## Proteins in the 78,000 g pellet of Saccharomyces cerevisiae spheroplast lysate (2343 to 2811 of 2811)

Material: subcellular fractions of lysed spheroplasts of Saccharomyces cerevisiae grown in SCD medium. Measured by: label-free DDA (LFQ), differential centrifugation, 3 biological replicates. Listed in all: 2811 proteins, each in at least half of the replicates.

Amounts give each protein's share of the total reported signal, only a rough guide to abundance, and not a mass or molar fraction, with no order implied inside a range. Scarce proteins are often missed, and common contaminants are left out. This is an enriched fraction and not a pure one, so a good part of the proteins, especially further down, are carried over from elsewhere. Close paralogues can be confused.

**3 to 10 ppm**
- AAH1 – Adenine deaminase
- ADH5 – Alcohol dehydrogenase 5
- ADR1 – Regulatory protein ADR1
- ALK2 – Serine/threonine-protein kinase Haspin homolog ALK2
- ALT2 – Inactive alanine aminotransferase
- AMN1 – Antagonist of mitotic exit network protein 1
- APC5 – Anaphase-promoting complex subunit 5
- APE2 – Aminopeptidase 2, mitochondrial
- APE4 – Aspartyl aminopeptidase 4
- APT2 – Adenine phosphoribosyltransferase 2
- ARA1 – D-arabinose dehydrogenase [NAD(P)+] heavy chain
- ARE2 – Sterol O-acyltransferase 2
- ART10 – Arrestin-related trafficking adapter 10
- ASF1 – Histone chaperone ASF1
- ASH1 – Transcriptional regulatory protein ASH1
- ASP1 – L-asparaginase 1
- ATG19 – Autophagy-related protein 19
- ATG21 – Autophagy-related protein 21
- ATS1 – Protein KTI13
- AVT5 – Vacuolar amino acid transporter 5
- BDF2 – Bromodomain-containing factor 2
- BSC6 – Bypass of stop codon protein 6
- BUB2 – Mitotic check point protein BUB2
- CAB2 – Phosphopantothenate--cysteine ligase CAB2
- CAD1 – AP-1-like transcription factor YAP2
- CAF4 – CCR4-associated factor 4
- CCC2 – Copper-transporting ATPase
- CDC37 – Hsp90 co-chaperone Cdc37
- CDC4 – Cell division control protein 4
- CGI121 – EKC/KEOPS complex subunit CGI121
- CHO2 – Phosphatidylethanolamine N-methyltransferase
- CIN2 – Tubulin-specific chaperone C
- CKI1 – Choline kinase
- CKS1 – Cyclin-dependent kinases regulatory subunit
- COS1/COS3/COS2 – Protein COS1
- CPR2 – Peptidyl-prolyl cis-trans isomerase B
- CRM1 – Exportin-1
- CTF13 – Centromere DNA-binding protein complex CBF3 subunit C
- CTS2 – Sporulation-specific chitinase 2
- CUS1 – Cold sensitive U2 snRNA suppressor 1
- DAK1 – Dihydroxyacetone kinase 1
- DID4 – DOA4-independent degradation protein 4
- DLS1 – Protein DLS1
- DPB11 – DNA replication regulator DPB11
- DPL1 – Sphingosine-1-phosphate lyase
- DUF1 – DUB-associated factor 1
- DUG2 – Probable di- and tripeptidase DUG2
- DXO1 – Decapping and exoribonuclease protein 1
- EAR1 – Protein EAR1
- ECM27 – Protein ECM27
- EGH1 – Ergosteryl-beta-glucosidase
- ELC1 – Elongin-C
- EMP46 – Protein EMP46
- ENT4 – Epsin-4
- ERG12 – Mevalonate kinase
- ERG8 – Phosphomevalonate kinase
- ESC8 – Protein ESC8
- ESL1 – EST/SMG-like protein 1
- ESL2 – EST/SMG-like protein 2
- ETP1 – RING finger protein ETP1
- FAR8 – Factor arrest protein 8
- FAU1 – 5-formyltetrahydrofolate cyclo-ligase
- FET4 – Low-affinity Fe(2+) transport protein
- FIG4 – Polyphosphoinositide phosphatase
- FIN1 – Filament protein FIN1
- FRE1 – Ferric/cupric reductase transmembrane component 1
- FZO1 – Mitofusin FZO1
- GAL80 – Galactose/lactose metabolism regulatory protein GAL80
- GGA1 – ADP-ribosylation factor-binding protein GGA1
- GIP4 – GLC7-interacting protein 4
- GLK1 – Glucokinase-1
- GMH1 – Protein GMH1
- GPN3 – GPN-loop GTPase 3
- GPX2 – Glutathione peroxidase-like peroxiredoxin 2
- GRR1 – SCF E3 ubiquitin ligase complex F-box protein GRR1
- GRX1 – Glutaredoxin-1
- GSF2 – Glucose-signaling factor 2
- HAL9 – Halotolerance protein 9
- HAT2 – Histone acetyltransferase type B subunit 2
- HIS6 – 1-(5-phosphoribosyl)-5-[(5-phosphoribosylamino)methylideneamino] imidazole-4-carboxamide isomerase
- HNM1 – Choline transporter
- HSP42 – Heat shock protein 42
- HSV2 – SVP1-like protein 2
- IDI1 – Isopentenyl-diphosphate delta-isomerase
- KCC4 – Probable serine/threonine-protein kinase KCC4
- KIN1 – Serine/threonine protein kinase KIN1
- KRE5 – Killer toxin-resistance protein 5
- KTR5 – Probable mannosyltransferase KTR5
- KTR7 – Probable mannosyltransferase KTR7
- LAP3 – Cysteine proteinase 1, mitochondrial
- LEU3 – Regulatory protein LEU3
- LPP1 – Lipid phosphate phosphatase 1
- LSB1 – LAS seventeen-binding protein 1
- LST7 – Protein LST7
- LST8 – Target of rapamycin complex subunit LST8
- LUC7 – Protein LUC7
- LYS2 – L-2-aminoadipate reductase
- LYS9 – Saccharopine dehydrogenase [NADP(+), L-glutamate-forming]
- MAG1 – DNA-3-methyladenine glycosylase
- MCM6 – DNA replication licensing factor MCM6
- MET10 – Sulfite reductase [NADPH] flavoprotein component
- MET30 – F-box protein MET30
- MEU1 – S-methyl-5'-thioadenosine phosphorylase
- MGA2 – Protein MGA2
- MHF2 – Inner kinetochore subunit MHF2
- MIG1 – Regulatory protein MIG1
- MKK1 – MAP kinase kinase MKK1/SSP32
- MLC2 – Myosin light chain 2
- MLP1 – Protein MLP1
- MLP2 – Protein MLP2
- MON1 – Vacuolar fusion protein MON1
- MSL1 – U2 small nuclear ribonucleoprotein B''
- MSL5 – Branchpoint-bridging protein
- MSN1 – Protein MSN1
- MTD1 – Methylenetetrahydrofolate dehydrogenase [NAD(+)]
- MUB1 – MYND-type zinc finger protein MUB1
- MUS81 – Crossover junction endonuclease MUS81
- NCE103 – Carbonic anhydrase
- NGR1 – Negative growth regulatory protein NGR1
- NIT3 – Omega-amidase NIT3
- NMA111 – Pro-apoptotic serine protease NMA111
- NNF1 – Kinetochore-associated protein NNF1
- NPA3 – GPN-loop GTPase 1
- NPL4 – Nuclear protein localization protein 4
- NSE1 – Non-structural maintenance of chromosomes element 1
- NTC20 – Pre-mRNA-splicing factor NTC20
- NUP133 – Nucleoporin NUP133
- NUP2 – Nucleoporin NUP2
- OAF1 – Oleate-activated transcription factor 1
- OGG1 – N-glycosylase/DNA lyase
- OSH6 – Oxysterol-binding protein homolog 6
- OSH7 – Oxysterol-binding protein homolog 7
- OSM1 – Fumarate reductase 2
- PBA1 – Proteasome chaperone 1
- PCC1 – EKC/KEOPS complex subunit PCC1
- PCL6 – PHO85 cyclin-6
- PFY1 – Profilin
- PGC1 – Phosphatidylglycerol phospholipase C
- PHD1 – Putative transcription factor PHD1
- PHO13 – 4-nitrophenylphosphatase
- PHO87 – Inorganic phosphate transporter PHO87
- PML1 – Pre-mRNA leakage protein 1
- PPN2 – Zinc-dependent endopolyphosphatase
- PPT1 – Serine/threonine-protein phosphatase T
- PPZ2 – Serine/threonine-protein phosphatase PP-Z2
- PRM8/PRM9 – Pheromone-regulated membrane protein 8
- PSE1 – Importin subunit beta-3
- PSR1 – Phosphatase PSR1
- PTC2 – Protein phosphatase 2C homolog 2
- PTC5 – [Pyruvate dehydrogenase [acetyl-transferring]]-phosphatase 1, mitochondrial
- PUS1 – tRNA pseudouridine synthase 1
- QNS1 – Glutamine-dependent NAD(+) synthetase
- RAD9 – DNA repair protein RAD9
- RAV2 – Regulator of V-ATPase in vacuolar membrane protein 2
- RGA2 – Rho-type GTPase-activating protein 2
- RGL1 – RHO1 GEF localizing protein 1
- RKI1 – Ribose-5-phosphate isomerase
- RSA1 – Ribosome assembly 1 protein
- SAN1 – Protein SAN1
- SAS4 – Something about silencing protein 4
- SAS5 – Something about silencing protein 5
- SAT4 – Serine/threonine-protein kinase HAL4/SAT4
- SBE2 – Protein SBE2
- SBH1 – Protein transport protein SBH1
- SCM3 – Protein SCM3
- SCS7 – Ceramide very long chain fatty acid hydroxylase SCS7
- SCW10 – Probable family 17 glucosidase SCW10
- SEC61 – Protein transport protein SEC61
- SER3 – D-3-phosphoglycerate dehydrogenase 1
- SFA1 – S-(hydroxymethyl)glutathione dehydrogenase
- SFL1 – Flocculation suppression protein
- SFM1 – Protein arginine N-methyltransferase SFM1
- SFP1 – Transcription factor SFP1
- SGM1 – Protein SGM1
- SHB17 – Sedoheptulose 1,7-bisphosphatase
- SHE4 – SWI5-dependent HO expression protein 4
- SHQ1 – Protein SHQ1
- SIM1 – Probable secreted beta-glucosidase SIM1
- SIR1 – Regulatory protein SIR1
- SIR3 – Regulatory protein SIR3
- SIT4 – Serine/threonine-protein phosphatase PP1-1
- SLD3 – DNA replication regulator SLD3
- SNP1 – U1 small nuclear ribonucleoprotein 70 kDa homolog
- SNU56 – 56 kDa U1 small nuclear ribonucleoprotein component
- SPC24 – Kinetochore protein SPC24
- SPC25 – Kinetochore protein SPC25
- SPC97 – Spindle pole body component SPC97
- SPP41 – Protein SPP41
- SRL2 – Protein SRL2
- SRN2 – Protein SRN2
- SRO77 – Lethal(2) giant larvae protein homolog SRO77
- STE2 – Pheromone alpha factor receptor
- STE23 – A-factor-processing enzyme
- STE5 – Protein STE5
- SUM1 – Suppressor of mar1-1 protein
- SUR1 – Mannosyl phosphorylinositol ceramide synthase SUR1
- SWC5 – SWR1-complex protein 5
- SWC7 – SWR1-complex protein 7
- SWD1 – COMPASS component SWD1
- TAD1 – tRNA-specific adenosine deaminase 1
- TAE1 – Alpha N-terminal protein methyltransferase 1
- TCB2 – Tricalbin-2
- TDA11 – Topoisomerase I damage affected protein 11
- TDH1 – Glyceraldehyde-3-phosphate dehydrogenase 1
- TEA1 – TY1 enhancer activator
- TIP41 – Type 2A phosphatase activator TIP41
- TOS7 – Uncharacterized membrane protein TOS7
- TPN1 – Vitamin B6 transporter TPN1
- TRE2 – Putative zinc metalloprotease TRE2
- TUB4 – Tubulin gamma chain
- UAF30 – Upstream activation factor subunit UAF30
- UBA4 – Adenylyltransferase and sulfurtransferase UBA4
- UBP2 – Ubiquitin carboxyl-terminal hydrolase 2
- UBP7 – Ubiquitin carboxyl-terminal hydrolase 7
- UBX6 – UBX domain-containing protein 6
- UFD4 – Ubiquitin fusion degradation protein 4
- ULS1 – ATP-dependent helicase ULS1
- UTR4 – Enolase-phosphatase E1
- VID30 – GID complex subunit 1
- VPS15 – Serine/threonine-protein kinase VPS15
- VPS41 – Vacuolar protein sorting-associated protein 41
- VPS64 – Vacuolar protein sorting-associated protein 64
- VPS72 – Vacuolar protein sorting-associated protein 72
- VPS75 – Vacuolar protein sorting-associated protein 75
- YBR085C-A – Uncharacterized protein YBR085C-A
- YBR287W – Uncharacterized transporter YBR287W
- YCG1 – Condensin complex subunit 3
- YDL177C – IMPACT family member YDL177C
- YDR239C – Uncharacterized protein YDR239C
- YDR306C – F-box protein YDR306C
- YDR415C – Probable aminopeptidase YDR415C
- YER134C – Putative magnesium-dependent phosphatase YER134C
- YFR006W – Uncharacterized peptidase YFR006W
- YGR130C – Uncharacterized protein YGR130C
- YIL001W – Ankyrin repeat-containing protein YIL001W
- YKL033W-A – Probable pseudouridine-5'-phosphatase YKL033W-A
- YKR018C – IML2-like protein YKR018C
- YLR413W – Cell membrane protein YLR413W
- YMD8 – Putative nucleotide-sugar transporter YMD8
- YNL134C – Uncharacterized protein YNL134C
- YNL234W – Uncharacterized globin-like protein YNL234W
- YOR385W – Uncharacterized protein YOR385W
- YPD1 – Phosphorelay intermediate protein YPD1
- YPL247C – WD repeat-containing protein YPL247C
- YPR172W – Pyridoxamine 5'-phosphate oxidase homolog
- ZRG17 – Protein ZRG17
- ZRT1 – Zinc-regulated transporter 1

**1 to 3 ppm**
- ADE1 – Phosphoribosylaminoimidazole-succinocarboxamide synthase
- ADE16 – Bifunctional purine biosynthesis protein ADE16
- AHC2 – ADA histone acetyltransferase complex component 2
- AIM21 – Altered inheritance of mitochondria protein 21
- APE1 – Vacuolar aminopeptidase 1
- ARG2 – Amino-acid acetyltransferase, mitochondrial
- ARI1 – NADPH-dependent aldehyde reductase ARI1
- ARK1 – Actin-regulating kinase 1
- ARO7 – Chorismate mutase
- AST1 – Protein AST1
- ATG18 – Autophagy-related protein 18
- ATG26 – Sterol 3-beta-glucosyltransferase
- AVL9 – Late secretory pathway protein AVL9
- AXL1 – Putative protease AXL1
- BEM4 – GTPase-GDP dissociation stimulator BEM4
- BIT61 – Target of rapamycin complex 2 subunit BIT61
- BOL1 – BolA-like protein 1
- BPH1 – Beige protein homolog 1
- BPT1 – Bile pigment transporter 1
- BRN1 – Condensin complex subunit 2
- CAB3 – Coenzyme A biosynthesis protein 3
- CAF16 – CCR4-associated factor 16
- CAR1 – Arginase
- CAR2 – Ornithine aminotransferase
- CCA1 – CCA tRNA nucleotidyltransferase, mitochondrial
- CCS1 – Superoxide dismutase 1 copper chaperone
- CHL1 – ATP-dependent DNA helicase CHL1
- CHS1 – Chitin synthase 1
- CSC1 – Calcium permeable stress-gated cation channel 1
- CSM1 – Monopolin complex subunit CSM1
- CUB1 – Cu(2+) suppressing and bleomycin sensitive protein 1
- DCP2 – m7GpppN-mRNA hydrolase
- DCS1 – m7GpppX diphosphatase
- DCW1 – Mannan endo-1,6-alpha-mannosidase DCW1
- DFG5 – Mannan endo-1,6-alpha-mannosidase DFG5
- DIA1 – Protein DIA1
- DJP1 – DnaJ-like protein 1
- DML1 – Protein DML1
- DNF2 – Phospholipid-transporting ATPase DNF2
- DNF3 – Probable phospholipid-transporting ATPase DNF3
- DSC2 – DSC E3 ubiquitin ligase complex subunit 2
- DSS4 – Protein DSS4
- ECM29 – Proteasome component ECM29
- EMC2 – ER membrane protein complex subunit 2
- ENV11 – Late endosome and vacuole interface protein 11
- ERG7 – Lanosterol synthase ERG7
- ERP3 – Protein ERP3
- ESC1 – Silent chromatin protein ESC1
- FAP7 – Adenylate kinase isoenzyme 6 homolog FAP7
- FBP26 – Fructose-2,6-bisphosphatase
- FES1 – Hsp70 nucleotide exchange factor FES1
- FLC2 – Flavin carrier protein 2
- FRD1 – Fumarate reductase 1
- FTH1 – Iron transporter FTH1
- GCG1 – Glutathione-specific gamma-glutamylcyclotransferase
- GCV1 – Aminomethyltransferase, mitochondrial
- GLD1 – Golgi/endosome-localized DSC protein 1
- GLO1 – Glyoxalase I
- GPM3 – Phosphoglycerate mutase 3
- GRE3 – NADPH-dependent aldose reductase GRE3
- GRX4 – Monothiol glutaredoxin-4
- HAM1 – Inosine triphosphate pyrophosphatase
- HEH2 – Inner nuclear membrane protein HEH2
- HEM12 – Uroporphyrinogen decarboxylase
- HEM3 – Porphobilinogen deaminase
- HLJ1 – Protein HLJ1
- HLR1 – Protein HLR1
- HOF1 – Cytokinesis protein 2
- HOG1 – Mitogen-activated protein kinase HOG1
- HSE1 – Class E vacuolar protein-sorting machinery protein HSE1
- INP54 – Phosphatidylinositol 4,5-bisphosphate 5-phosphatase INP54
- JJJ2 – J protein JJJ2
- JJJ3 – Diphthamide biosynthesis protein 4
- KAP104 – Importin subunit beta-2
- LDH1 – Lipid droplet hydrolase 1
- LEC1 – PX domain-containing protein LEC1
- MET13 – Methylenetetrahydrofolate reductase 2
- MET18 – DNA repair/transcription protein MET18/MMS19
- MET22 – 3'(2'),5'-bisphosphate nucleotidase
- MGL2 – Monoacylglycerol lipase
- MKC7 – Aspartic proteinase MKC7
- MNT2 – Alpha-1,3-mannosyltransferase MNT2
- MRI1 – Methylthioribose-1-phosphate isomerase
- MRP8 – Uncharacterized protein MRP8
- MSC3 – Meiotic sister-chromatid recombination protein 3
- MXR1 – Peptide methionine sulfoxide reductase
- NNT1 – Protein N-terminal and lysine N-methyltransferase EFM7
- NPY1 – NAD-capped RNA hydrolase NPY1
- NUP1 – Nucleoporin NUP1
- NUP100 – Nucleoporin NUP100/NSP100
- NUP42 – Nucleoporin NUP42
- OKP1 – Inner kinetochore subunit OKP1
- OPI1 – Transcriptional repressor OPI1
- OPY1 – Pleckstrin homology domain protein OPY1
- OXP1 – 5-oxoprolinase
- PAN6 – Pantoate--beta-alanine ligase
- PCM1 – Phosphoacetylglucosamine mutase
- PCS60 – Oxalate--CoA ligase
- PDE1 – 3',5'-cyclic-nucleotide phosphodiesterase 1
- PEP12 – Syntaxin PEP12
- PEP7 – Vacuolar segregation protein PEP7
- PEX14 – Peroxisomal membrane protein PEX14
- PLP1 – Phosducin-like protein 1
- PMU1 – Probable phosphoglycerate mutase PMU1
- PRD1 – Saccharolysin
- PRP31 – Pre-mRNA-processing factor 31
- PST1 – Cell wall mannoprotein PST1
- PTR2 – Peptide transporter PTR2
- PUS4 – tRNA pseudouridine synthase 4
- PYC1 – Pyruvate carboxylase 1
- RAD2 – DNA repair protein RAD2
- RAX1 – Bud site selection protein RAX1
- RCK2 – Serine/threonine-protein kinase RCK2
- RDL1 – Thiosulfate:glutathione sulfurtransferase
- REG1 – Resistance to glucose repression protein 1
- RGA1 – Rho-type GTPase-activating protein 1
- RGP1 – Guanine nucleotide exchange factor subunit RGP1
- RIB2 – Bifunctional protein RIB2
- RIC1 – Guanine nucleotide exchange factor subunit RIC1
- RIM20 – pH-response regulator protein palA/RIM20
- RMI1 – RecQ-mediated genome instability protein 1
- RUP1 – UBA domain-containing protein RUP1
- SAP190 – SIT4-associating protein SAP190
- SCJ1 – DnaJ-related protein SCJ1
- SEC66 – Translocation protein SEC66
- SER2 – Phosphoserine phosphatase
- SEY1 – Protein SEY1
- SHE1 – Mitotic spindle-associated protein SHE1
- SHP1 – UBX domain-containing protein 1
- SIP1 – SNF1 protein kinase subunit beta-1
- SIS2 – Phosphopantothenoylcysteine decarboxylase subunit SIS2
- SKG1 – Suppressor of lethality of KEX2 GAS1 double null mutant protein 1
- SLG1 – Protein SLG1
- SLI15 – Inner centromere protein SLI15
- SLM1 – Phosphatidylinositol 4,5-bisphosphate-binding protein SLM1
- SMC6 – Structural maintenance of chromosomes protein 6
- SNL1 – HSP70 co-chaperone SNL1
- SPE2 – S-adenosylmethionine decarboxylase proenzyme
- SRP101 – Signal recognition particle receptor subunit alpha homolog
- STB4 – Probable transcriptional regulatory protein STB4
- STT4 – Phosphatidylinositol 4-kinase STT4
- SUS1 – SAGA complex subunit SUS1
- SWH1 – Oxysterol-binding protein homolog 1
- SXM1 – Importin beta SMX1
- TAT1 – Valine/tyrosine/tryptophan amino-acid permease 1
- TCB3 – Tricalbin-3
- TCD1 – tRNA threonylcarbamoyladenosine dehydratase 1
- TEL2 – Telomere length regulation protein TEL2
- TGL5 – Triacylglycerol lipase 5
- TNA1 – High-affinity nicotinic acid transporter
- TOH1 – Probable circularly permuted 1,3-beta-glucanase YJL171C
- TPK1 – cAMP-dependent protein kinase type 1
- TPM2 – Tropomyosin-2
- TRM44 – tRNA (uracil-O(2)-)-methyltransferase
- TRM732 – tRNA (32-2'-O)-methyltransferase regulator TRM732
- TRM8 – tRNA (guanine-N(7)-)-methyltransferase
- TSR4 – 20S rRNA accumulation protein 4
- TUM1 – Thiosulfate sulfurtransferase TUM1
- TUP1 – General transcriptional corepressor TUP1
- TWF1 – Twinfilin-1
- TYR1 – Prephenate dehydrogenase [NADP(+)]
- UBC6 – Ubiquitin-conjugating enzyme E2 6
- UBP13 – Ubiquitin carboxyl-terminal hydrolase 13
- UBX3 – UBX domain-containing protein 3
- URC2 – Uracil catabolism protein 2
- USO1 – Intracellular protein transport protein USO1
- VAM3 – Syntaxin VAM3
- VAM6 – Vacuolar morphogenesis protein 6
- VHR1 – Transcription factor VHR1
- VPS27 – Vacuolar protein sorting-associated protein 27
- VPS34 – Phosphatidylinositol 3-kinase VPS34
- VPS9 – Vacuolar protein sorting-associated protein 9
- WHI4 – Protein WHI4
- YBL036C – Pyridoxal phosphate homeostasis protein
- YCK1 – Casein kinase I homolog 1
- YCK3 – Casein kinase I homolog 3
- YDL086W – Putative carboxymethylenebutenolidase
- YEH2 – Sterol esterase 2
- YEL025C – Uncharacterized protein YEL025C
- YGL108C – Uncharacterized protein YGL108C
- YGR117C – Uncharacterized protein YGR117C
- YHI9 – Uncharacterized isomerase YHI9
- YIR035C – Uncharacterized oxidoreductase YIR035C
- YJL055W – LOG family protein YJL055W
- YKE2 – Prefoldin subunit 6
- YKR078W – Uncharacterized protein YKR078W
- YLL054C – Uncharacterized transcriptional regulatory protein YLL054C
- YLR179C – Uncharacterized protein YLR179C
- YLR352W – F-box protein YLR352W
- YMR027W – Damage-control phosphatase YMR027W
- YMR087W – Probable ADP-ribose 1''-phosphate phosphatase YML087W
- YMR124W – Uncharacterized protein YMR124W
- YNL040W – Putative alanyl-tRNA editing protein alaX
- YNL108C – Uncharacterized protein YNL108C
- YPL150W – Putative serine/threonine-protein kinase YPL150W
- YPR148C – Uncharacterized protein YPR148C
- YPT10 – GTP-binding protein YPT10
- YTA12 – Mitochondrial inner membrane m-AAA protease component YTA12
- YVC1 – Calcium channel YVC1

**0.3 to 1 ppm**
- ABP140 – tRNA(Thr) (cytosine(32)-N(3))-methyltransferase
- AIP1 – Actin-interacting protein 1
- BAR1 – Barrierpepsin
- BRO1 – Vacuolar-sorting protein BRO1
- CAB4 – Phosphopantetheine adenylyltransferase
- CAP2 – F-actin-capping protein subunit beta
- CHS2 – Chitin synthase 2
- CMC1 – COX assembly mitochondrial protein
- CMP2 – Serine/threonine-protein phosphatase 2B catalytic subunit A2
- DAP1 – Damage response protein 1
- DOA1 – Protein DOA1
- EFR3 – Protein EFR3
- HXK1 – Hexokinase-1
- KOG1 – Target of rapamycin complex 1 subunit KOG1
- LCB5 – Sphingoid long chain base kinase 5
- MTR10 – mRNA transport regulator MTR10
- PAN5 – 2-dehydropantoate 2-reductase
- SAC3 – Nuclear mRNA export protein SAC3
- TIP20 – Protein transport protein TIP20
- TRM5 – tRNA (guanine(37)-N(1))-methyltransferase
- UGA1 – 4-aminobutyrate aminotransferase
- VPS4 – Vacuolar protein sorting-associated protein 4
- YOL098C – Uncharacterized protein YOL098C